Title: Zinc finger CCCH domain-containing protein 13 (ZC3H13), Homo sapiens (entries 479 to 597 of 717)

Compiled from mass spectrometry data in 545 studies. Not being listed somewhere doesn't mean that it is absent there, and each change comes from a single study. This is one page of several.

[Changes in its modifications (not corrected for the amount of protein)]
S1014 phosphorylation (Q5T200): brigatinib (2.5 µM, 24 h) vs untreated, in human OVCAR-8 ovarian cancer cells: 6.2× higher (n=3)
S1014 and/or S1017 phosphorylation (Q5T200): Salmonella infection (2 h) vs uninfected, in human HCT116 cells: 1.7× higher (n=3)
S1014 and/or S1017 phosphorylation (Q5T200): Salmonella infection for 2 h vs 30 min, in human HCT116 cells: 1.9× higher (n=3)
S1014 and/or S1017 phosphorylation (Q5T200): cisplatin for 24 h vs untreated, V5 control cells, in human OVCAR5 ovarian cancer cells: quantified only in V5 cisplatin 24h (n=4)
S1014 and/or S1017 phosphorylation (Q5T200): DYRK1B-SFB overexpression (doxycycline, 36 h) vs DYRK1B control line, in human RPE1 epithelial cells: 1.5× lower (n=2)
S1017 phosphorylation (Q5T200): 30 min anti-IgM stimulation vs unstimulated, both with DMSO solvent, in human BL-2 Burkitt lymphoma cells: 1.3× lower (n=2)
S1017 phosphorylation (Q5T200): monkeypox virus infection (24 h) vs mock, in human foreskin fibroblast HFF-1 cells: 3.7× lower (n=5)
S1017 phosphorylation (Q5T200): activation for 15 min vs unstimulated, in human Jurkat T cells: 3× lower (n=3)
S1017 phosphorylation (Q5T200): activation for 6 h vs unstimulated, in human Jurkat T cells: 4.7× lower (n=3)
S1017 phosphorylation (Q5T200): activation for 18 h vs unstimulated, in human Jurkat T cells: 5.1× lower (n=3)
S1017 phosphorylation (Q5T200): MRTX1257 (24 h) vs DMSO, in human MIA PaCa-2 pancreatic cancer cells: 3× higher (n=4)
S1017 phosphorylation (Q5T200): brigatinib (2.5 µM, 1 h) vs untreated, in human OVCAR-8 ovarian cancer cells: 2.6× higher (n=3)
S1017 phosphorylation (Q5T200): brigatinib (2.5 µM, 24 h) vs untreated, in human OVCAR-8 ovarian cancer cells: 5.4× higher (n=3)
S1017 phosphorylation (Q5T200): kinase-dead DYRK1A(K188R)-SFB vs wild-type DYRK1A-SFB overexpression, in human RPE-1 retinal pigment epithelial cells: 1.5× lower (n=4)
S1017 phosphorylation (Q5T200): MRTX1257 (24 h) vs DMSO, in human SW837 colorectal cancer cells: 3× higher (n=4)
S1017 phosphorylation (Q5T200): MRTX1257 (72 h) vs DMSO, in human SW837 colorectal cancer cells: 4.3× higher (n=4)
S1025 phosphorylation (Q5T200): brigatinib (2.5 µM, 1 h) vs untreated, in human OVCAR-8 ovarian cancer cells: 2.7× higher (n=3)
S1025 phosphorylation (Q5T200): brigatinib (2.5 µM, 24 h) vs untreated, in human OVCAR-8 ovarian cancer cells: 7.8× higher (n=3)
S1056 phosphorylation (Q5T200): additional 10% serum (10 min) vs untreated, in human SU-DHL-4 cells: 2.3× lower (n=4)
S1068 phosphorylation (Q5T200): LB-100 (4 µM, 12 h) vs untreated, in human SW-480 colorectal adenocarcinoma cells: 2.6× lower (n=4)
S1191 phosphorylation (Q5T200): cisplatin for 24 h vs untreated, V5-CT45 cells, in human OVCAR5 ovarian cancer cells: 3.8× lower (n=4)
S1194 phosphorylation (Q5T200): cisplatin for 24 h vs untreated, V5-CT45 cells, in human OVCAR5 ovarian cancer cells: quantified only in CT45 cisplatin 24h (n=4)
S1194 phosphorylation (Q5T200): USP7 inhibitor (4 h) vs untreated, in human retinal pigment epithelial cells: 1.3× lower (n=2)
S1208 phosphorylation (Q5T200): mavacamten vs DMSO control, in human cardiac organoids derived from pluripotent stem cells in culture: quantified only in Mavacamten (n=4)
S1208 phosphorylation (Q5T200): orthochromatic stage vs polychromatophilic stage, in FACS-sorted erythroid cells from in vitro differentiation of human CD34+ hematopoietic stem and progenitor cells: 8× lower (n=4)
S1208 phosphorylation (Q5T200): okadaic acid vs untreated, in human retinal pigment epithelial cells: 1.8× lower (n=3)
S1208 phosphorylation (Q5T200): kinase-dead DYRK1A(K188R)-SFB vs wild-type DYRK1A-SFB overexpression, in human RPE-1 retinal pigment epithelial cells: 1.4× lower (n=4)
S1230 phosphorylation (Q5T200): vvDD-IL2 vaccinia virus infection vs mock, in human PANC-1 pancreatic carcinoma cells: 1.4× higher (n=4)
S1230 and/or S1232 phosphorylation (Q5T200): USP7 inhibitor (2 h) vs untreated, in human retinal pigment epithelial cells: 1.7× lower (n=3)
S1230 and/or S1232 phosphorylation (Q5T200): USP7 inhibitor (4 h) vs untreated, in human retinal pigment epithelial cells: 2.4× lower (n=2)
S1230 and/or S1232 phosphorylation (Q5T200): okadaic acid vs untreated, in human retinal pigment epithelial cells: 1.4× higher (n=3)
S1232 phosphorylation (Q5T200): vvDD-IL2 vaccinia virus infection vs mock, in human PANC-1 pancreatic carcinoma cells: 2.1× higher (n=4)
S1240 phosphorylation (Q5T200): 10% serum (10 min) vs untreated, in human cardiac myocytes (HCM) in culture: 2.1× higher (n=4)
S1240 phosphorylation (Q5T200): 10% serum (10 min) vs untreated, in human HaCaT cells: 1.9× higher (n=4)
S1240 phosphorylation (Q5T200): MRTX1257 (24 h) vs DMSO, in human MIA PaCa-2 pancreatic cancer cells: 1.7× higher (n=4)
S1240 phosphorylation (Q5T200): cisplatin for 24 h vs untreated, V5 control cells, in human OVCAR5 ovarian cancer cells: 1.5× lower (n=4)
S1240 phosphorylation (Q5T200): cisplatin for 24 h vs untreated, V5-CT45 cells, in human OVCAR5 ovarian cancer cells: 1.7× lower (n=4)
S1240 phosphorylation (Q5T200): vvDD-IL2 vaccinia virus infection vs mock, in human PANC-1 pancreatic carcinoma cells: 1.5× higher (n=4)
S1240 phosphorylation (Q5T200): SCF (8 min) vs untreated, in human skin-derived mast cells cultured from skin: 4.1× higher (n=3)
S1264 phosphorylation (Q5T200): 30 min anti-IgM stimulation vs unstimulated, both with DMSO solvent, in human BL-2 Burkitt lymphoma cells: 1.5× lower (n=2)
S1264 phosphorylation (Q5T200): activation for 15 min vs unstimulated, in human Jurkat T cells: 2.8× lower (n=3)
S1264 phosphorylation (Q5T200): MRTX1257 (24 h) vs DMSO, in human SW837 colorectal cancer cells: 1.6× higher (n=4)
S1265 phosphorylation (Q5T200): MRTX1257 (24 h) vs DMSO, in human SW837 colorectal cancer cells: 1.7× higher (n=4)
S1279 phosphorylation (Q5T200): activation for 6 h vs unstimulated, in human Jurkat T cells: 11× higher (n=3)
S1279 phosphorylation (Q5T200): activation for 18 h vs unstimulated, in human Jurkat T cells: 18× higher (n=3)
S1279 phosphorylation (Q5T200): DYRK1A(WT)-SFB overexpression vs parental, in human RPE-1 retinal pigment epithelial cells: 1.4× lower (n=4)
S1279 phosphorylation (Q5T200): kinase-dead DYRK1A(K188R)-SFB vs wild-type DYRK1A-SFB overexpression, in human RPE-1 retinal pigment epithelial cells: 1.3× higher (n=4)
S1292 phosphorylation (Q5T200): MRTX1257 (24 h) vs DMSO, in human MIA PaCa-2 pancreatic cancer cells: 2.4× higher (n=4)
S1292 phosphorylation (Q5T200): DYRK1B-SFB overexpression (doxycycline, 36 h) vs DYRK1B control line, in human RPE1 epithelial cells: 1.3× lower (n=2)
S1292 phosphorylation (Q5T200): MRTX1257 (72 h) vs DMSO, in human SW837 colorectal cancer cells: 1.7× lower (n=4)
S1292 phosphorylation (Q5T200): soluble Siglec-9 glycopolypeptide vs vehicle, both with LPS for 5 min, in CMAS knockout THP-1 macrophages stimulated with LPS: 1.4× lower (n=3)
S1292 phosphorylation (Q5T200): lipid-tethered Siglec-9 glycopolypeptide vs vehicle, both with LPS for 5 min, in CMAS knockout THP-1 macrophages stimulated with LPS: 1.5× lower (n=3)
S1364 phosphorylation (Q5T200): rapamycin (1 h) vs untreated in DMEM, in human A549 cells: 3.8× lower (n=6)
S1364 phosphorylation (Q5T200): 30 min anti-IgM stimulation vs unstimulated, both with DMSO solvent, in human BL-2 Burkitt lymphoma cells: 1.7× higher (n=2)
S1364 phosphorylation (Q5T200): 10% serum (10 min) vs untreated, in human BT-474 cells: 2.2× higher (n=4)
S1364 phosphorylation (Q5T200): 10% serum (10 min) vs untreated, in human cardiac myocytes (HCM) in culture: 5.3× higher (n=4)
S1364 phosphorylation (Q5T200): VEGFA (15 min) vs untreated, in human coronary artery endothelial cells in culture: quantified only in VEGFA 15 min (n=4)
S1364 phosphorylation (Q5T200): 10% serum (10 min) vs untreated, in human DLD-1 cells: 120× higher (n=4)
S1364 phosphorylation (Q5T200): MRTX1257 (24 h) vs DMSO, in human NCI-H358 lung cancer cells: 3.4× lower (n=4)
S1364 phosphorylation (Q5T200): 10% serum (10 min) vs untreated, in human HepG2 cells: 3.7× higher (n=4)
S1364 phosphorylation (Q5T200): MRTX1257 (24 h) vs DMSO, in human MIA PaCa-2 pancreatic cancer cells: 1.3× lower (n=4)
S1364 phosphorylation (Q5T200): 10% serum (10 min) vs untreated, in human MIA PaCa-2 cells: 3.1× higher (n=4)
S1364 phosphorylation (Q5T200): 10% serum (10 min) vs untreated, in human ML-1 cells: 3.6× higher (n=4)
S1364 phosphorylation (Q5T200): vvDD-IL2 vaccinia virus infection vs mock, in human PANC-1 pancreatic carcinoma cells: 1.6× higher (n=4)
S1364 phosphorylation (Q5T200): USP7 inhibitor (4 h) vs untreated, in human retinal pigment epithelial cells: 1.8× higher (n=2)
S1364 phosphorylation (Q5T200): okadaic acid vs untreated, in human retinal pigment epithelial cells: 7.7× higher (n=3)
S1364 phosphorylation (Q5T200): kinase-dead DYRK1A(K188R)-SFB vs wild-type DYRK1A-SFB overexpression, in human RPE-1 retinal pigment epithelial cells: 1.6× higher (n=4)
S1366 phosphorylation (Q5T200): MRTX1257 (24 h) vs DMSO, in human MIA PaCa-2 pancreatic cancer cells: 1.4× lower (n=4)
S1366 phosphorylation (Q5T200): 8 days vs 0 min of differentiation, in human pluripotent stem cells differentiating into cerebral organoids: 1.3× higher (n=4)
S137 phosphorylation (Q5T200): LB-100 (4 µM, 12 h) vs untreated, in human SW-480 colorectal adenocarcinoma cells: 2× lower (n=4)
S1406 phosphorylation (Q5T200): HBSS starvation (1 h) vs fed DMEM, in human A549 cells: 2× higher (n=6)
S1406 phosphorylation (Q5T200): cisplatin for 24 h vs untreated, V5 control cells, in human OVCAR5 ovarian cancer cells: 2× higher (n=4)
S1406 and/or S1409 phosphorylation (Q5T200): vvDD-IL2 vaccinia virus infection vs mock, in human PANC-1 pancreatic carcinoma cells: 2.2× higher (n=4)
S1409 phosphorylation (Q5T200): cisplatin for 24 h vs untreated, V5 control cells, in human OVCAR5 ovarian cancer cells: 1.9× higher (n=4)
S1409 phosphorylation (Q5T200): thapsigargin (1 h) vs DMSO control, in human U2OS cells: 2.1× higher (n=4)
S1438 phosphorylation (Q5T200): additional 10% serum (10 min) vs untreated, in human SU-DHL-4 cells: 24× higher (n=4)
S1465 phosphorylation (Q5T200): MRTX1257 (72 h) vs DMSO, in human SW837 colorectal cancer cells: 1.6× higher (n=4)
S198 phosphorylation (Q5T200): USP7 inhibitor (4 h) vs untreated, in human retinal pigment epithelial cells: 1.4× lower (n=2)
S198 phosphorylation (Q5T200): okadaic acid vs untreated, in human retinal pigment epithelial cells: 1.6× lower (n=3)
S198 phosphorylation (Q5T200): DYRK1B-SFB overexpression (doxycycline, 36 h) vs DYRK1B control line, in human RPE1 epithelial cells: 1.3× higher (n=2)
S198 phosphorylation (Q5T200): kinase-dead DYRK1A(K188R)-SFB vs wild-type DYRK1A-SFB overexpression, in human RPE-1 retinal pigment epithelial cells: 1.4× lower (n=4)
S198 phosphorylation (Q5T200): differentiated adipocytes (solvent) vs preadipocytes, in differentiated human SGBS adipocytes at day 12 vs human SGBS preadipocytes: 2.7× lower (n=4)
S204 phosphorylation (Q5T200): USP7 inhibitor (2 h) vs untreated, in human retinal pigment epithelial cells: 1.5× lower (n=3)
S204 phosphorylation (Q5T200): USP7 inhibitor (4 h) vs untreated, in human retinal pigment epithelial cells: 1.8× lower (n=2)
S204 phosphorylation (Q5T200): okadaic acid vs untreated, in human retinal pigment epithelial cells: 2.5× lower (n=3)
S207 phosphorylation (Q5T200): hypoxia and glucose deprivation vs normoxia and glucose-replete, in human 5637 bladder cancer cells: 2.5× lower (n=3)
S207 phosphorylation (Q5T200): carboplatin vs untreated, control siRNA, in human 59M ovarian cancer cells: 4.1× lower (n=4)
S207 phosphorylation (Q5T200): activation for 18 h vs unstimulated, in human Jurkat T cells: 8.7× higher (n=3)
S207 phosphorylation (Q5T200): DYRK1B-SFB overexpression (doxycycline, 36 h) vs DYRK1B control line, in human RPE1 epithelial cells: 1.3× lower (n=2)
S207 phosphorylation (Q5T200): differentiated adipocytes (solvent) vs preadipocytes, in differentiated human SGBS adipocytes at day 12 vs human SGBS preadipocytes: 5× lower (n=4)
S209 phosphorylation (Q5T200): carboplatin vs untreated, control siRNA, in human 59M ovarian cancer cells: 4.2× lower (n=4)
S209 phosphorylation (Q5T200): monkeypox virus infection (24 h) vs mock, in human foreskin fibroblast HFF-1 cells: 1.5× higher (n=5)
S209 phosphorylation (Q5T200): calcium ionophore-derived EVs (30 min) vs PBS, in human HMEC-1 microvascular endothelial cells: 1.5× higher (n=3)
S209 phosphorylation (Q5T200): vvDD-IL2 vaccinia virus infection vs mock, in human PANC-1 pancreatic carcinoma cells: 1.5× higher (n=4)
S209 phosphorylation (Q5T200): differentiated adipocytes (solvent) vs preadipocytes, in differentiated human SGBS adipocytes at day 12 vs human SGBS preadipocytes: 32× lower (n=4)
S211 phosphorylation (Q5T200): 10% serum (10 min) vs untreated, in human HaCaT cells: 1.5× higher (n=4)
S211 phosphorylation (Q5T200): 18 nM carfilzomib (24 h) vs DMSO, in human MM.1S multiple myeloma cells: 11× higher (n=3)
S238 phosphorylation (Q5T200): HBSS starvation (1 h) vs fed DMEM, in human A549 cells: 3.6× higher (n=6)
S238 phosphorylation (Q5T200): 10% serum (10 min) vs untreated, in human cardiac myocytes (HCM) in culture: 3.1× higher (n=4)
S238 phosphorylation (Q5T200): 10% serum (10 min) vs untreated, in human DLD-1 cells: 7.5× higher (n=4)
S238 phosphorylation (Q5T200): vvDD-IL2 vaccinia virus infection vs mock, in human PANC-1 pancreatic carcinoma cells: 1.6× higher (n=4)
S241 phosphorylation (Q5T200): HBSS starvation (1 h) vs fed DMEM, in human A549 cells: 3.6× higher (n=6)
S241 phosphorylation (Q5T200): vvDD-IL2 vaccinia virus infection vs mock, in human PANC-1 pancreatic carcinoma cells: 1.6× higher (n=4)
S241 phosphorylation (Q5T200): okadaic acid vs untreated, in human retinal pigment epithelial cells: 1.6× higher (n=3)
S242 phosphorylation (Q5T200): differentiated adipocytes (solvent) vs preadipocytes, in differentiated human SGBS adipocytes at day 12 vs human SGBS preadipocytes: quantified only in preadipocytes (n=4)
S242 phosphorylation (Q5T200): SCF (8 min) vs untreated, in human skin-derived mast cells cultured from skin: 3.6× lower (n=3)
S242 phosphorylation (Q5T200): lipid-tethered Siglec-9 glycopolypeptide vs vehicle, both with LPS for 5 min, in CMAS knockout THP-1 macrophages stimulated with LPS: 1.3× lower (n=3)
S25 phosphorylation (Q5T200): 10% serum (10 min) vs untreated, in human BT-474 cells: 13× higher (n=4)
S25 phosphorylation (Q5T200): 10% serum (10 min) vs untreated, in human cardiac myocytes (HCM) in culture: 6.3× higher (n=4)
S25 phosphorylation (Q5T200): 10% serum (10 min) vs untreated, in human DLD-1 cells: 22× higher (n=4)
S25 phosphorylation (Q5T200): 10% serum (10 min) vs untreated, in human HaCaT cells: 11× higher (n=4)
S25 phosphorylation (Q5T200): 10% serum (10 min) vs untreated, in human ML-1 cells: 68× higher (n=4)
S25 phosphorylation (Q5T200): SCF (8 min) vs untreated, in human skin-derived mast cells cultured from skin: 6.9× higher (n=3)
S265 phosphorylation (Q5T200): Salmonella infection (30 min) vs uninfected, in human HCT116 cells: 1.7× lower (n=3)
S265 phosphorylation (Q5T200): MRTX1257 (24 h) vs DMSO, in human MIA PaCa-2 pancreatic cancer cells: 1.4× higher (n=4)
S265 phosphorylation (Q5T200): cisplatin for 24 h vs untreated, V5 control cells, in human OVCAR5 ovarian cancer cells: 1.7× higher (n=4)
S316 and/or T317 phosphorylation (Q5T200): 2 µM rosiglitazone vs solvent control, in differentiated human SGBS adipocytes at day 12: 1.8× lower (n=4)
S318 phosphorylation (Q5T200): CT45 siRNA vs control siRNA, untreated, in human 59M ovarian cancer cells: 8.7× higher (n=4)
S318 phosphorylation (Q5T200): monkeypox virus infection (24 h) vs mock, in human foreskin fibroblast HFF-1 cells: 1.8× lower (n=5)